== Ifi35, Interferon-induced 35 kDa protein homolog, Mus musculus ==

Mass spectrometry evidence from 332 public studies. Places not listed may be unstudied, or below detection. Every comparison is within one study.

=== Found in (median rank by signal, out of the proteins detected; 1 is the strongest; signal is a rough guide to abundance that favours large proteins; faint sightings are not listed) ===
- cecal submucosal edema: rank 490 of 2100 (1 study)
- intestine: rank 1300 of 7600 (3 studies, 610 to 1600)
- spleen T cells: rank 880 of 3300 (1 study)
- CD4+ T cells: rank 1300 of 6100 (9 studies, middle half 1100 to 1600)
- primary hepatocytes: rank 1200 of 4900 (2 studies, 940 to 1400)
- RAW264.7 cells (Mus musculus with Streptococcus suis): rank 900 of 2800 (1 study)
- small intestine: rank 1400 of 6900 (1 study)
- activated B cells: rank 1600 of 7800 (2 studies, 1400 to 1800)
- CD8+ T cells: rank 1500 of 6500 (15 studies, middle half 1100 to 1600)
- lymph node T cells: rank 1600 of 7000 (1 study)
- kidney glomerulus: rank 1800 of 8800 (1 study)
- ML-1 cells: rank 1600 of 7000 (1 study)
- MutuDC cells: rank 1600 of 6400 (1 study)
- cytotoxic T cells: rank 1600 of 6600 (5 studies, 830 to 1800)
- cultured microglia: rank 1700 of 7000 (1 study)
- Renca cells: rank 620 of 920 (1 study)
- hepatocytes: rank 1500 of 5300 (4 studies, 850 to 3500)
- jejunum: rank 1700 of 6700 (2 studies, 1000 to 2400)
- naive CD4+ T cells: rank 1200 of 3100 (3 studies, 770 to 2200)
- naive CD8+ T cells: rank 1500 of 4700 (2 studies, 1200 to 1800)
- natural killer cells: rank 1500 of 4600 (2 studies, 870 to 2100)
- microglia: rank 1700 of 6100 (8 studies, middle half 1600 to 1900)
- liver endothelial cells: rank 1400 of 4100 (1 study)
- bone marrow-derived macrophages: rank 1800 of 6200 (8 studies, middle half 1600 to 1900)
- Th2 cells: rank 1900 of 7200 (2 studies, 930 to 2900)
- immortalized bone marrow-derived macrophages: rank 1400 of 3900 (4 studies, 960 to 2300)
- thymus: rank 2000 of 7900 (2 studies, 2000 to 2100)
- γδT17 cells: rank 1800 of 6100 (1 study)
- cecum: rank 1500 of 4200 (1 study)
- B cells: rank 1800 of 6000 (3 studies, 1400 to 2700)
- bone marrow monocytes: rank 1500 of 4100 (1 study)
- peritoneal macrophages: rank 1900 of 6800 (1 study)
- preosteoclasts: rank 1800 of 5600 (1 study)
- pericytes: rank 1700 of 5000 (1 study)
- spleen: rank 1900 of 6600 (11 studies, middle half 1500 to 2200)
- adipose tissue: rank 1900 of 6500 (1 study)
- skin fibroblasts: rank 1800 of 5400 (1 study)
- mast cells: rank 2000 of 6600 (1 study)
- cortical thymic epithelial cells: rank 1300 of 2900 (1 study)
- splenic red pulp macrophages: rank 1900 of 6400 (1 study)
- preMegE bone marrow progenitors: rank 1600 of 4200 (1 study)
- splenic CD4+ T cells: rank 1000 of 1700 (1 study)
- lung tumor: rank 1800 of 5500 (1 study)
- liver-recruited macrophages: rank 1700 of 4600 (1 study)
- marginal zone B cells: rank 1700 of 4900 (1 study)
- splenic marginal zone B cells: rank 1700 of 4900 (1 study)
- liver: rank 1800 of 5100 (74 studies, middle half 1300 to 2100)
- preCFU-E bone marrow progenitors: rank 1700 of 4400 (1 study)
- reticulocytes: rank 1300 of 2500 (1 study)
- spleen B cells: rank 2000 of 5900 (2 studies, 1700 to 2300)
- ileum: rank 2000 of 6100 (1 study)
- T-cell blasts: rank 1700 of 4100 (1 study)
- lung: rank 2000 of 5800 (17 studies, middle half 1500 to 2400)
- bEnd.3 cells: rank 2000 of 5300 (2 studies, 1400 to 2500)
- peritoneal exudate cells: rank 1900 of 4700 (1 study)
- glomeruli: rank 2700 of 9700 (1 study)
- colon: rank 1800 of 4400 (8 studies, middle half 1400 to 1900)
- activated splenocytes: rank 1900 of 5000 (1 study)
- subcutaneous white adipose tissue: rank 2100 of 6100 (3 studies, 1300 to 2500)
- liver sinusoidal endothelial cells: rank 2200 of 6500 (1 study)
- T cells: rank 2000 of 5100 (4 studies, 670 to 2900)
- pelvis: rank 2200 of 6100 (1 study)
- glomerulus: rank 2200 of 6300 (3 studies, 1400 to 3100)
- fetal liver HSPCs: rank 1700 of 3800 (1 study)
- large intestine: rank 2400 of 7300 (1 study)
- peritoneal mast cells: rank 2000 of 4700 (1 study)
- iKras PDAC cells: rank 2000 of 5100 (1 study)
- activated T cells: rank 1400 of 2300 (1 study)
- AML cells: rank 2200 of 5600 (1 study)
- femur: rank 2300 of 6200 (1 study)
- Pfa1 embryonic fibroblasts: rank 1600 of 2800 (1 study)
- Pfa1 cells: rank 1900 of 4100 (1 study)
- Hoxb8-derived macrophages: rank 2200 of 5100 (2 studies, 1700 to 2600)
- muscle-tendon junction: rank 1800 of 3400 (1 study)
- LM3 cells: rank 2300 of 5800 (1 study)
- brain endothelial cells: rank 2300 of 5500 (3 studies, 1400 to 2900)
- intestinal epithelial cells: rank 2700 of 7300 (1 study)
- mammary tumor cells: rank 1600 of 2700 (1 study)
- Th17 cells: rank 2100 of 4600 (2 studies, 1400 to 2900)
- fibroblasts: rank 2200 of 4800 (1 study)
- bone marrow: rank 2500 of 6200 (3 studies, 1200 to 4000)
- forearm bone: rank 2600 of 6400 (1 study)
- colon (Mus musculus with Citrobacter rodentium): rank 2200 of 4700 (1 study)
- epididymal white adipose tissue: rank 2400 of 5500 (4 studies, 1900 to 2700)
- gonadal adipose tissue: rank 2600 of 6400 (1 study)
- gonadal white adipocytes: rank 2900 of 7600 (1 study)
- alveolar macrophages: rank 2100 of 4000 (1 study)
- lineage-negative bone marrow cells: rank 2100 of 4000 (1 study)
- blood basophils: rank 2000 of 3700 (1 study)
- bone marrow pro/pre-B cells: rank 2200 of 4200 (1 study)
- muscle: rank 2000 of 3500 (1 study)
- cerebrospinal fluid: rank 1800 of 2800 (1 study)
- blood progenitor cells: rank 3200 of 8300 (1 study)
- lung fibroblasts: rank 3000 of 7100 (1 study)
- BV-2 cells: rank 3000 of 7100 (2 studies, 2300 to 3600)
- brown adipose tissue: rank 2600 of 5300 (5 studies, 1800 to 5000)
- stomach: rank 3100 of 7700 (3 studies, 1800 to 3600)
- kidney: rank 2900 of 6600 (11 studies, middle half 2700 to 4300)
- J774A.1 cells: rank 2800 of 5900 (1 study)
- tendon: rank 2200 of 3600 (1 study)
- distal colon: rank 2800 of 6000 (1 study)
- sciatic nerve: rank 3000 of 6700 (4 studies, 2600 to 3400)
- RAW264.7 cells: rank 2700 of 5300 (3 studies, 2200 to 2700)
- IMG microglial cells: rank 3300 of 7700 (2 studies, 2900 to 3600)
- proximal colon: rank 2900 of 5900 (1 study)
- colon epithelial cells: rank 3100 of 6800 (3 studies, 2600 to 4400)
- 3T3-L1 adipocytes: rank 2000 of 3000 (1 study)
- aorta: rank 2400 of 4200 (2 studies, 2300 to 2500)
- colon epithelium (Mus musculus with Citrobacter rodentium): rank 3000 of 6300 (1 study)
- pancreatic islets: rank 3200 of 7200 (4 studies, 2500 to 4200)
- sublingual gland: rank 2400 of 3900 (1 study)
- Ba/F3 cells: rank 2900 of 5700 (1 study)
- astrocytes: rank 3200 of 6800 (2 studies, 2400 to 3900)
- ovary: rank 3200 of 6900 (2 studies, 2800 to 3600)
- Paneth cells: rank 2600 of 4600 (1 study)
- spinal cord macrophages: rank 3600 of 8400 (1 study)
- bone marrow-derived dendritic cells: rank 2200 of 3200 (1 study)
- skeletal muscle: rank 3200 of 6500 (3 studies, 1800 to 3500)
- soleus muscle: rank 2800 of 5100 (2 studies, 2700 to 2900)
- small intestine epithelium: rank 2600 of 4200 (2 studies, 2200 to 2900)
- calvaria: rank 2700 of 4600 (1 study)
- lung neutrophils: rank 2600 of 4200 (1 study)
- submandibular gland: rank 2500 of 3900 (1 study)
- hepatoma cells: rank 3700 of 8600 (1 study)
- GT1-7 cells: rank 2500 of 3700 (1 study)
- visceral adipose tissue: rank 3300 of 6300 (2 studies, 2100 to 4500)
- Hepa 1-6 cells: rank 3300 of 6100 (2 studies, 3000 to 3500)
- Paneth cells (Mus musculus with Salmonella enterica): rank 2800 of 4600 (1 study)
- immortalized macrophages: rank 3100 of 4900 (1 study)
- heart: rank 3100 of 4900 (11 studies, middle half 2500 to 3800)
- subcutaneous adipose tissue: rank 3600 of 6200 (2 studies, 2400 to 4800)
- forebrain: rank 4100 of 7600 (1 study)
- heart left ventricle: rank 3400 of 5000 (1 study)
- left ventricle: rank 3400 of 5000 (2 studies, 3100 to 3700)
- LLC cells: rank 3600 of 5500 (1 study)
- embryonic fibroblasts: rank 4300 of 7700 (5 studies, 2400 to 4500)
- gastruloids: rank 3700 of 5500 (1 study)
- small cell lung cancer cells: rank 3800 of 5700 (1 study)
- podocytes: rank 4400 of 7400 (1 study)
- NIH-3T3 cells: rank 4200 of 6800 (1 study)
- right atrium: rank 3800 of 5500 (1 study)
- left atrium: rank 3800 of 5500 (1 study)
- diaphragm: rank 4200 of 6100 (1 study)
- testis: rank 5300 of 8900 (2 studies, 4800 to 5800)
- pancreas: rank 5100 of 7900 (1 study)
- Neuro-2a cells: rank 4900 of 7200 (2 studies, 4900 to 5000)
- mammary xenograft tumor (Homo sapiens with Mus musculus): rank 5400 of 8100 (1 study)
- dorsal root ganglion: rank 5700 of 8800 (2 studies, 5200 to 6100)

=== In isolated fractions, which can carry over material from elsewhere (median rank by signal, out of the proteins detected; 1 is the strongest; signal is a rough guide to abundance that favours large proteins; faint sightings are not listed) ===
- prostate dorsolateral lobe, extracellular matrix: rank 340 of 1200 (1 study)
- bone marrow, cytoplasm: rank 920 of 7300 (1 study)
- brain microvessels, microvascular fragments: rank 2100 of 9100 (1 study)
- bone marrow, membranes: rank 2400 of 8500 (1 study)

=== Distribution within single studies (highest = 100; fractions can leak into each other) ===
- spleen 100, lung 44, thymus 19
- cultured microglia 100, microglia 92, BV-2 cells 25
- liver 100, kidney 37, brain 17
- liver 100, large intestine 66, subcutaneous white adipose tissue 63, gonadal adipose tissue 57, down to kidney 26
- sciatic nerve 100, paw skin 49, dorsal root ganglion 42, dorsal spinal cord 38
- fractions of 4T1 cells: 2800 g pellet 100, large extracellular vesicles 96, small extracellular vesicles 33, blebbisomes 18, down to motile vesicles 10

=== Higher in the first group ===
- LPS (10 ng/ml, 24 h) vs untreated, in bone marrow-derived macrophages differentiated in vitro with M-CSF from C57BL/6J mice: 2.2× (n=4)
- Spg11 knockout vs wild type, both after LPS priming and intracellular LPS, in 20,000×g organelle pellet of bone marrow-derived macrophages from mice: 1.5× (n=4)
- DSS colitis day 80 vs healthy, in decellularized extracellular matrix of colon from mice: 2.3× (n=5)
- Elp3 knockout vs control, both with 50 nM rapamycin, in mouse EPP2 pancreatic cancer cells with doxycycline-induced Cas9: 1.5× (n=5)
- 50 nM rapamycin (40 h) vs DMSO in Elp3 knockout cells, in mouse EPP2 pancreatic cancer cells with doxycycline-induced Cas9: 1.5× (n=5)
- LPS (24 h) vs untreated, in wild type cells, in immortalized adult-derived mouse microglial (IMG) cells: 1.8× (n=3)
- Pam3CSK4 (100 ng/mL, 6 h) vs untreated, in immortalized bone-marrow-derived macrophages from mice: 1.7× (n=3)
- extracellular Kdo2-lipid A (1 ng/mL, 24 h) vs untreated, in immortalized bone-marrow-derived macrophages from mice: 1.6× (n=3)
- transfected Kdo2-lipid A (1 ng/mL, 24 h) vs untreated, in immortalized bone-marrow-derived macrophages from mice: 1.6× (n=3)
- Pam3CSK4 priming then transfected Kdo2-lipid A vs untreated, in immortalized bone-marrow-derived macrophages from mice: 2.5× (n=3)
- Pam3CSK4 priming then transfected lipid IVa vs untreated, in immortalized bone-marrow-derived macrophages from mice: 1.7× (n=3)
- LPS (6 h) vs untreated, in MARCKS knockout cells, in immortalized mouse macrophages with CRISPR MARCKS knockout: 1.6× (n=3)
- LPS (24 h) vs untreated, in MARCKS knockout cells, in immortalized mouse macrophages with CRISPR MARCKS knockout: 1.9× (n=3)
- differentiated enterocyte-like state (Wnt inhibition with IWP-2) vs crypt-like state (Wnt stimulation with CHIR99021), in mini-gut organoids grown from mouse Lgr5+ intestinal stem cells in Matrigel: 4.1× (n=3)
- differentiated (Wnt inhibition, IWP-2) vs crypt-like (Wnt stimulation, CHIR99021), in mini-gut organoids grown in Matrigel from mouse Lgr5+ intestinal stem cells: 3.9× (n=3)
- 30% caloric restriction vs ad libitum feeding, both with vehicle, in kidney of adult male C57Bl6 mice: quantified only in restriction + vehicle (n=5)
- sepsis-associated acute kidney injury vs sepsis without kidney injury, both 24 h after LPS, in kidney of adult male C57BL/6 mice: 3.5× (n=6)
- HPRT1 DsiRNA lipid nanoparticles vs no lipid nanoparticles, LDLR knockout, in liver of mice: 1.6× (n=3)
- hepatocyte-specific Atg7 knockout vs control, in cytoplasmic fraction of livers from 3-month-old C57BL/6 mice: 2.1×
- hepatocyte Atg7 knockout with p62 S351A vs control, in cytoplasmic fraction of livers from 3-month-old C57BL/6 mice: 1.5×
- Neisseria OMVs (50 µg/mL, 24 h) vs PBS, in mouse macrophages in culture: 5.1× (n=3)
- LPS (100 ng/ml, 24 h) vs untrained, in macrophages differentiated in culture from mouse Hoxb8 progenitors with M-CSF: 3.3× (n=4)
- poly(I:C) (10 µg/ml, 24 h) vs untrained, in macrophages differentiated in culture from mouse Hoxb8 progenitors with M-CSF: 4.3× (n=4)
- IgE and IL-4 vs untreated, in cultured primary mouse mast cells: 1.6× (n=4)
- IL-4 and IL-33 vs untreated, in cultured primary mouse mast cells: 1.5× (n=4)
- tirapazamine-resistant subline (kept in 5 µM tirapazamine) vs parental line, in mouse MH22a hepatoma cells: 1.3× (n=3)
- rd10 (vehicle-treated) vs normal C57BL/6J, in neural retina of mice at postnatal day 18: 2× (n=4)
- cerulein-induced acute pancreatitis vs sham, in pancreas of mice: 2.2× (n=6)
- treated vs untreated, in proximal colon of mice: 1.5× (n=8)
- IFN-γ and LPS (24 h) vs untreated, in mouse RAW264.7 macrophage cell line: 5.2× (n=3, technical repeats)
- IFN-γ activation vs resting, in phagosomes isolated from RAW264.7 mouse macrophages: quantified only in IFN-γ (n=3)
- LPS vs untreated, in ROSA control knockout cells, in RAW264.7-Dox-Cas9 mouse macrophage cells with Cas9 induced by doxycycline: 3× (n=3)
- 4 weeks vs 1 week of age, in spleen of C57BL/6J mice: 1.8× (n=10)

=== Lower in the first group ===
- activated vs naive, in primary B cells from mouse lymph nodes: 2.9× (n=3)
- TLR9 ligand added vs none, in wild-type B cells stimulated with anti-IgM and anti-CD40, in splenic CD23+ B cells from mice, purified and stimulated in vitro: 1.4× (n=4)
- anti-CD40 (40 h) vs naive, in B cells purified from lymph nodes of adult C57BL/6 mice: 1.6× (n=3)
- anti-CD40 + IL-4 (40 h) vs naive, in B cells purified from lymph nodes of adult C57BL/6 mice: 1.8× (n=3)
- anti-IgM (40 h) vs naive, in B cells purified from lymph nodes of adult C57BL/6 mice: 2.2× (n=3)
- anti-IgM + anti-CD40 (40 h) vs naive, in B cells purified from lymph nodes of adult C57BL/6 mice: 1.8× (n=3); this study has 2 more such comparisons
- LPS plus dexamethasone vs LPS alone (24 h), in bone marrow-derived macrophages differentiated in vitro with M-CSF from C57BL/6J mice: 1.5× (n=4)
- FOXK1 overexpression vs empty vector, both activated with CD3/CD28 for 24 h, in primary CD4+ T cells from mice transduced with a Foxk1 vector vs primary CD4+ T cells from mice transduced with an empty vector: 1.5× (n=4)
- FOXK1 overexpression vs empty vector, both activated with CD3/CD28 for 48 h, in primary CD4+ T cells from mice transduced with a Foxk1 vector vs primary CD4+ T cells from mice transduced with an empty vector: 2× (n=4)
- 72 h vs 0 h, in mouse embryonic stem cell-derived gastruloids: quantified only in 0 h (n=3)
- 96 h vs 0 h, in mouse embryonic stem cell-derived gastruloids: quantified only in 0 h (n=3)
- 120 h vs 0 h, in mouse embryonic stem cell-derived gastruloids: quantified only in 0 h (n=3)
- p62 T352A knock-in vs p62 wild type, both with hepatocyte Atg7 knockout, in cytoplasmic fraction of livers from 3-month-old C57BL/6 mice: 1.9×
- low arginine vs normal arginine medium, both with DMSO, in mouse MBEC4 brain microvascular endothelial cells: 2.4× (n=3)
- low arginine vs normal arginine medium, both with GCN2iB, in mouse MBEC4 brain microvascular endothelial cells: 2.6× (n=3)
- 24 h activation with anti-CD3/CD28 vs resting, young mice, in naive CD4+ T cells purified from spleens of mice: 1.8× (n=3)
- Erk1 R84H vs wild-type Erk1, day 3, in NIH3T3 mouse fibroblast stable clones expressing human Erk1: 3.5× (n=3)

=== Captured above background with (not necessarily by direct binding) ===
- wild-type bait pull-down vs control pull-down, in affinity pull-downs from cultured mouse cells: quantified only in wild-type bait (n=3)
- R3 peptide pull-down vs A3 control peptide pull-down, in pull-downs with biotinylated peptides from sciatic nerve axoplasm of mice: quantified only in R3 peptide (n=3)

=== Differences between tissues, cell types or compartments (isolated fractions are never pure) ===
- MoVes vs small EVs, in extracellular vesicles from mouse 4T1 breast cancer cells: 3× lower (n=3)
- MoVes vs large EVs, in extracellular vesicles from mouse 4T1 breast cancer cells: 11× lower (n=3)
- isolated brain endothelial cells vs full brain tissue, in Mus musculus: 4.8× higher (n=4)
- villi vs crypts, both pair-fed, in Mus musculus: 1.7× higher (n=7)
- kidney vs liver, ZT4, in Mus musculus nuclear extract: 5.6× lower (n=3)
- kidney vs liver, ZT7, in Mus musculus nuclear extract: 4.5× lower (n=3)
- kidney vs liver, ZT10, in Mus musculus nuclear extract: 9.6× lower (n=3)
- Lgr5-high cells vs Lgr5-low cells, in Mus musculus: 1.8× lower (n=12)
- liver vs brain, in Mus musculus: 5.8× higher (n=2)
- pDC vs cDC1, in Mus musculus: 1.8× lower (n=4)
- exosomes vs parental cell lysate, in Mus musculus T-cell blasts: 2.3× lower (n=3)
- thymus vs spleen, in Mus musculus: 6× lower (n=3)